Chlorocebus sabaeus RPLP1, Ribosomal protein lateral stalk subunit P1

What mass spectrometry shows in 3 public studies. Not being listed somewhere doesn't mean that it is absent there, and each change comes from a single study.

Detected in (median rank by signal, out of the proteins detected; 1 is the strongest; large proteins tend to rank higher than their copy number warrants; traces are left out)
  COS-7 cells | rank 77 of 7900 (1 study)
  Vero E6 cells (Chlorocebus sabaeus with Severe acute respiratory syndrome coronavirus 2) | rank 1300 of 5300 (2 studies, 350 to 2200)
  Vero E6 cells | rank 2600 of 6100 (1 study)